# C4B63_4g64, ADP/ATP translocase, Trypanosoma cruzi

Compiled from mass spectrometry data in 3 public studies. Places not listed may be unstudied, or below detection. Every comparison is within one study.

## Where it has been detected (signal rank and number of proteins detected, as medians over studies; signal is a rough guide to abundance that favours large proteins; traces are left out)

* trypomastigotes: rank 29 of 2300 (1 study)
* cultured cells (Trypanosoma cruzi with Rattus norvegicus): rank 350 of 3100 (1 study)
* cultured cells: rank 450 of 3200 (1 study)

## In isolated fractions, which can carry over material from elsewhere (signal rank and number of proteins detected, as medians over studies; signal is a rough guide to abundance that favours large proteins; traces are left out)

* cultured cells, soluble fraction: rank 160 of 2000 (1 study)

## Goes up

* metacyclic trypomastigotes vs epimastigotes [Trypanosoma cruzi Sylvio X10 metacyclic trypomastigotes purified from culture vs Trypanosoma cruzi Sylvio X10 epimastigotes from axenic culture]: 1.7-fold (n=4)
* amastigotes vs epimastigotes [Trypanosoma cruzi Sylvio X10 amastigotes purified from infected H9-C2 cardiomyocyte cultures vs Trypanosoma cruzi Sylvio X10 epimastigotes from axenic culture]: 1.4-fold (n=4)
* cell-derived trypomastigotes vs epimastigotes [Trypanosoma cruzi Sylvio X10 cell culture-derived trypomastigotes from infected H9-C2 cardiomyocyte cultures vs Trypanosoma cruzi Sylvio X10 epimastigotes from axenic culture]: 2.7-fold (n=4)